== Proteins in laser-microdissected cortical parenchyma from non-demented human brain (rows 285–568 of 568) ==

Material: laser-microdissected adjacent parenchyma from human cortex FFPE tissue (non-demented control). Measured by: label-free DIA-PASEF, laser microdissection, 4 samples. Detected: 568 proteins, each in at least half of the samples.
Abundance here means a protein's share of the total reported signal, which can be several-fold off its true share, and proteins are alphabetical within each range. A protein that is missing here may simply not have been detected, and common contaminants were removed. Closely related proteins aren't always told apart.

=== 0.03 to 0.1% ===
A2M Alpha-2-macroglobulin
AARS1 Alanine--tRNA ligase, cytoplasmic
ABR Active breakpoint cluster region-related protein
ACAT1 Acetyl-CoA acetyltransferase, mitochondrial
ACOT7 Cytosolic acyl coenzyme A thioester hydrolase
ADAM23 Disintegrin and metalloproteinase domain-containing protein 23
ADD2 Beta-adducin
AHCY Adenosylhomocysteinase
AK1 Adenylate kinase isoenzyme 1
ALDH2 Aldehyde dehydrogenase, mitochondrial
ALDH5A1 Succinate-semialdehyde dehydrogenase, mitochondrial
ALDH6A1 Methylmalonate-semialdehyde/malonate-semialdehyde dehydrogenase [acylating], mitochondrial
ALDH7A1 Alpha-aminoadipic semialdehyde dehydrogenase
ALDH9A1 4-trimethylaminobutyraldehyde dehydrogenase
AP2A1 AP-2 complex subunit alpha-1
ARHGDIA Rho GDP-dissociation inhibitor 1
ATP5F1C ATP synthase F(1) complex subunit gamma, mitochondrial
ATP6V0D1 V-type proton ATPase subunit d 1
BLMH Bleomycin hydrolase
CADM4 Cell adhesion molecule 4
CAND1 Cullin-associated NEDD8-dissociated protein 1
CAP2 Adenylyl cyclase-associated protein 2
CAPN1 Calpain-1 catalytic subunit
CAPZA2 F-actin-capping protein subunit alpha-2
CCT3 T-complex protein 1 subunit gamma
CCT4 T-complex protein 1 subunit delta
CCT8 T-complex protein 1 subunit theta
CNTN2 Contactin-2
COL4A1 Collagen alpha-1(IV) chain
COX5A Cytochrome c oxidase subunit 5A, mitochondrial
CTSB Cathepsin B
CTSD Cathepsin D
DCTN2 Dynactin subunit 2
DLAT Dihydrolipoyllysine-residue acetyltransferase component of pyruvate dehydrogenase complex, mitochondrial
DLD Dihydrolipoyl dehydrogenase, mitochondrial
DLG1 Disks large homolog 1
DNM3 Dynamin-3
EEF1A1/EEF1A1P5 Elongation factor 1-alpha 1
EEF2 Elongation factor 2
EPHX1 Epoxide hydrolase 1
ESD S-formylglutathione hydrolase
ETFB Electron transfer flavoprotein subunit beta
FGG Fibrinogen gamma chain
FH Fumarate hydratase, mitochondrial
FKBP4 Peptidyl-prolyl cis-trans isomerase FKBP4
FLOT2 Flotillin-2
GATD3 Glutamine amidotransferase-like class 1 domain-containing protein 3, mitochondrial
GLIPR2 Golgi-associated plant pathogenesis-related protein 1
GNAS Guanine nucleotide-binding protein G(s) subunit alpha isoforms XLas
GNB5 Guanine nucleotide-binding protein subunit beta-5
HNRNPK Heterogeneous nuclear ribonucleoprotein K
HNRNPU Heterogeneous nuclear ribonucleoprotein U
HPCAL1/NCALD/HPCA Hippocalcin-like protein 1
HSPB1 Heat shock protein beta-1
IGHG1 Immunoglobulin heavy constant gamma 1
IMMT MICOS complex subunit MIC60
KBTBD11 Kelch repeat and BTB domain-containing protein 11
LGALS1 Galectin-1
LGI3 Leucine-rich repeat LGI family member 3
LMNB2 Lamin-B2
MAP2K1 Dual specificity mitogen-activated protein kinase kinase 1
MAP6 Microtubule-associated protein 6
MAT2A S-adenosylmethionine synthase isoform type-2
NAP1L4 Nucleosome assembly protein 1-like 4
NCAN Neurocan core protein
NCDN Neurochondrin
NDUFA2 NADH dehydrogenase [ubiquinone] 1 alpha subcomplex subunit 2
NDUFV2 NADH dehydrogenase [ubiquinone] flavoprotein 2, mitochondrial
NFS1 Cysteine desulfurase
NRAS GTPase NRas
OTUB1 Ubiquitin thioesterase OTUB1
PACSIN1 Protein kinase C and casein kinase substrate in neurons protein 1
PALM Paralemmin-1
PARK7 Parkinson disease protein 7
PC Pyruvate carboxylase, mitochondrial
PCCB Propionyl-CoA carboxylase beta chain, mitochondrial
PDE1A Dual specificity calcium/calmodulin-dependent 3',5'-cyclic nucleotide phosphodiesterase 1A
PDHB Pyruvate dehydrogenase E1 component subunit beta, mitochondrial
PDXK Pyridoxal kinase
PLCB1 1-phosphatidylinositol 4,5-bisphosphate phosphodiesterase beta-1
PLEKHB1 Pleckstrin homology domain-containing family B member 1
PRKCA Protein kinase C alpha type
PRPSAP2 Phosphoribosyl pyrophosphate synthase-associated protein 2
PSMD6 26S proteasome non-ATPase regulatory subunit 6
PURA Transcriptional activator protein Pur-alpha
PYGM Glycogen phosphorylase, muscle form
RAB10 Ras-related protein Rab-10
RAB6A/RAB6B Ras-related protein Rab-6A
RAB7A Ras-related protein Rab-7a
RALA Ras-related protein Ral-A
RDX Radixin
RHOB Rho-related GTP-binding protein RhoB
RNH1 Ribonuclease inhibitor
RPSA Small ribosomal subunit protein uS2
RUFY3 Protein RUFY3
SARS1 Serine--tRNA ligase, cytoplasmic
SCRN1 Secernin-1
SDHA Succinate dehydrogenase [ubiquinone] flavoprotein subunit, mitochondrial
SEPTIN7 Septin-7
SERPINA1 Alpha-1-antitrypsin
SFXN3 Sideroflexin-3
SFXN5 Sideroflexin-5
SLC12A5 Solute carrier family 12 member 5
SLC25A11 Mitochondrial 2-oxoglutarate/malate carrier protein
SPTBN2 Spectrin beta chain, non-erythrocytic 2
SRI Sorcin
STIP1 Stress-induced-phosphoprotein 1
SV2A Synaptic vesicle glycoprotein 2A
TCP1 T-complex protein 1 subunit alpha
UGP2 UTP--glucose-1-phosphate uridylyltransferase
VAPA Vesicle-associated membrane protein-associated protein A
WDR1 WD repeat-containing protein 1

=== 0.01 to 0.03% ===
ABHD10 Palmitoyl-protein thioesterase ABHD10, mitochondrial
ABI1 Abl interactor 1
ABI2 Abl interactor 2
ACLY ATP-citrate synthase
ACOT2/ACOT1 Acyl-coenzyme A thioesterase 2, mitochondrial
ACTN1 Alpha-actinin-1
ACTR3 Actin-related protein 3
ADD3 Gamma-adducin
AHNAK Neuroblast differentiation-associated protein AHNAK
AKAP12 A-kinase anchor protein 12
AKR1A1 Aldo-keto reductase family 1 member A1
ALDH1A1 Aldehyde dehydrogenase 1A1
ALDH1L1 Cytosolic 10-formyltetrahydrofolate dehydrogenase
ANXA1 Annexin A1
ANXA7 Annexin A7
APOE Apolipoprotein E
ARF3/ARF1 ADP-ribosylation factor 3
ARPC1A Actin-related protein 2/3 complex subunit 1A
ARPC4 Actin-related protein 2/3 complex subunit 4
ASRGL1 Isoaspartyl peptidase/L-asparaginase
ATCAY Caytaxin
ATIC Bifunctional purine biosynthesis protein ATIC
ATP5PD ATP synthase peripheral stalk subunit d, mitochondrial
BIN1 Myc box-dependent-interacting protein 1
BSN Protein bassoon
CADM2 Cell adhesion molecule 2
CAMK1D Calcium/calmodulin-dependent protein kinase type 1D
CAMK2B Calcium/calmodulin-dependent protein kinase type II subunit beta
CANX Calnexin
CCT7 T-complex protein 1 subunit eta
CD44 CD44 antigen
CDC42 Cell division control protein 42 homolog
CLU Clusterin
CMPK1 UMP-CMP kinase
CNTNAP2 Contactin-associated protein-like 2
COX5B Cytochrome c oxidase subunit 5B, mitochondrial
CTNNB1 Catenin beta-1
CYB5R3 NADH-cytochrome b5 reductase 3
CYFIP2 Cytoplasmic FMR1-interacting protein 2
CYRIB CYFIP-related Rac1 interactor B
DDX39A/DDX39B ATP-dependent RNA helicase DDX39A
DECR1 2,4-dienoyl-CoA reductase [(3E)-enoyl-CoA-producing], mitochondrial
DNAJC6 Auxilin
DPYSL5 Dihydropyrimidinase-related protein 5
EIF4H Eukaryotic translation initiation factor 4H
ENDOD1 Endonuclease domain-containing 1 protein
EPB41L2 Band 4.1-like protein 2
FARSB Phenylalanine--tRNA ligase beta subunit
FASN Fatty acid synthase
FLNA Filamin-A
FN1 Fibronectin
G6PD Glucose-6-phosphate 1-dehydrogenase
GDA Guanine deaminase
GET3 ATPase GET3
GNG7 Guanine nucleotide-binding protein G(I)/G(S)/G(O) subunit gamma-7
GNL1 Guanine nucleotide-binding protein-like 1
GSTT1 Glutathione S-transferase theta-1
GUK1 Guanylate kinase
HNRNPA3 Heterogeneous nuclear ribonucleoprotein A3
HSPA4L Heat shock 70 kDa protein 4L
HSPH1 Heat shock protein 105 kDa
IARS2 Isoleucine--tRNA ligase, mitochondrial
IGHA1 Immunoglobulin heavy constant alpha 1
KIF21A Kinesin-like protein KIF21A
KIF2A Kinesin-like protein KIF2A
KPNB1 Importin subunit beta-1
LIN7A Protein lin-7 homolog A
LRPPRC Leucine-rich PPR motif-containing protein, mitochondrial
LSAMP Limbic system-associated membrane protein
MAP2 Microtubule-associated protein 2
MAP4 Microtubule-associated protein 4
MAPRE2 Microtubule-associated protein RP/EB family member 2
MAT2B Methionine adenosyltransferase 2 subunit beta
MPI Mannose-6-phosphate isomerase
MPP2 MAGUK p55 subfamily member 2
MTCL3 Microtubule cross-linking factor 3
MYH10 Myosin-10
MYH11 Myosin-11
MYH14 Myosin-14
MYLK Myosin light chain kinase, smooth muscle
NAPB Beta-soluble NSF attachment protein
NCEH1 Neutral cholesterol ester hydrolase 1
NCL Nucleolin
NDUFA6 NADH dehydrogenase [ubiquinone] 1 alpha subcomplex subunit 6
NEDD8 Ubiquitin-like protein NEDD8
NPTN Neuroplastin
OGDH 2-oxoglutarate dehydrogenase complex component E1
OXR1 Oxidation resistance protein 1
PAFAH1B1 Platelet-activating factor acetylhydrolase IB subunit beta
PAFAH1B3 Platelet-activating factor acetylhydrolase IB subunit alpha1
PAK1 Serine/threonine-protein kinase PAK 1
PCBP1 Poly(rC)-binding protein 1
PCCA Propionyl-CoA carboxylase alpha chain, mitochondrial
PDCD6 Programmed cell death protein 6
PDCD6IP Programmed cell death 6-interacting protein
PDIA6 Protein disulfide-isomerase A6
PGLS 6-phosphogluconolactonase
PIN1 Peptidyl-prolyl cis-trans isomerase NIMA-interacting 1
POTEE POTE ankyrin domain family member E
PPP1R7 Protein phosphatase 1 regulatory subunit 7
PRKACB cAMP-dependent protein kinase catalytic subunit beta
PRKAR1A cAMP-dependent protein kinase type I-alpha regulatory subunit
PSAT1 Phosphoserine aminotransferase
PSMD11 26S proteasome non-ATPase regulatory subunit 11
PSMD3 26S proteasome non-ATPase regulatory subunit 3
RAB5C Ras-related protein Rab-5C
RAN GTP-binding nuclear protein Ran
RAP1B/RAP1A Ras-related protein Rap-1b
RAP1GDS1 Rap1 GTPase-GDP dissociation stimulator 1
RPN1 Dolichyl-diphosphooligosaccharide--protein glycosyltransferase subunit 1
SDHB Succinate dehydrogenase [ubiquinone] iron-sulfur subunit, mitochondrial
SEC22B Vesicle-trafficking protein SEC22b
SELENBP1 Methanethiol oxidase
SEPTIN11 Septin-11
SEPTIN9 Septin-9
SIRT5 NAD-dependent protein deacylase sirtuin-5, mitochondrial
SLC25A22 Mitochondrial glutamate carrier 1
SLC2A1 Solute carrier family 2, facilitated glucose transporter member 1
SNCG Gamma-synuclein
SRCIN1 SRC kinase signaling inhibitor 1
SYNGAP1 Ras/Rap GTPase-activating protein SynGAP
SYNGR3 Synaptogyrin-3
SYNJ1 Synaptojanin-1
SYT1 Synaptotagmin-1
TBCB Tubulin-folding cofactor B
TKFC Triokinase/FMN cyclase
TLN1 Talin-1
TMOD2 Tropomodulin-2
TOLLIP Toll-interacting protein
TOMM70 Mitochondrial import receptor subunit TOM70
UBE2N Ubiquitin-conjugating enzyme E2 N
UQCRB Cytochrome b-c1 complex subunit 7
USP5 Ubiquitin carboxyl-terminal hydrolase 5
VARS1 Valine--tRNA ligase
VPS29 Vacuolar protein sorting-associated protein 29
VPS35 Vacuolar protein sorting-associated protein 35
VPS4A Vacuolar protein sorting-associated protein 4A

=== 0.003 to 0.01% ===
ABHD14B Putative protein-lysine deacylase ABHD14B
ACAA2 3-ketoacyl-CoA thiolase, mitochondrial
ACADVL Very long-chain specific acyl-CoA dehydrogenase, mitochondrial
AKR1C3/AKR1C1 Aldo-keto reductase family 1 member C3
ANLN Anillin
ARFGAP1 ADP-ribosylation factor GTPase-activating protein 1
ARHGAP1 Rho GTPase-activating protein 1
C3 Complement C3
C4A/C4B Complement C4-A
CADM3 Cell adhesion molecule 3
CADPS Calcium-dependent secretion activator 1
CLASP2 CLIP-associating protein 2
CLIP2 CAP-Gly domain-containing linker protein 2
CRYZ Quinone oxidoreductase
DPYSL4 Dihydropyrimidinase-related protein 4
FKBP2 Peptidyl-prolyl cis-trans isomerase FKBP2
HDHD2 Haloacid dehalogenase-like hydrolase domain-containing protein 2
HIP1R Huntingtin-interacting protein 1-related protein
LGALS3 Galectin-3
LONP1 Lon protease homolog, mitochondrial
MCAM Cell surface glycoprotein MUC18
ME3 NADP-dependent malic enzyme, mitochondrial
MVP Major vault protein
NDUFA7 NADH dehydrogenase [ubiquinone] 1 alpha subcomplex subunit 7
NDUFA9 NADH dehydrogenase [ubiquinone] 1 alpha subcomplex subunit 9, mitochondrial
NRCAM Neuronal cell adhesion molecule
NUCB1 Nucleobindin-1
PCSK1N ProSAAS
PIP4K2A Phosphatidylinositol 5-phosphate 4-kinase type-2 alpha
PLXNA4 Plexin-A4
PSMC2 26S proteasome regulatory subunit 7
SCAI Protein SCAI
ST13/ST13P4 Hsc70-interacting protein
SUCLA2 Succinate--CoA ligase [ADP-forming] subunit beta, mitochondrial
TRIM2 Tripartite motif-containing protein 2